Title: Streptomyces albus SSHG_05281 (Acyl-CoA synthetase)

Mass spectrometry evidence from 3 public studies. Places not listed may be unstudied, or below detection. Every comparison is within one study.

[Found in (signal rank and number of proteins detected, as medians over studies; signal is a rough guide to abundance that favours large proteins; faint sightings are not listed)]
* cultured cells; no. 490 of 1400 (3 studies, 67 to 500)

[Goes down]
* 1 copy of CYP119 vs control strain without CYP119, in Streptomyces albus cultures grown in test tubes for 1 day: 2.7x (n=6)
* 3 copies of CYP119 vs control strain without CYP119, in Streptomyces albus cultures grown in test tubes for 1 day: 2x (n=6)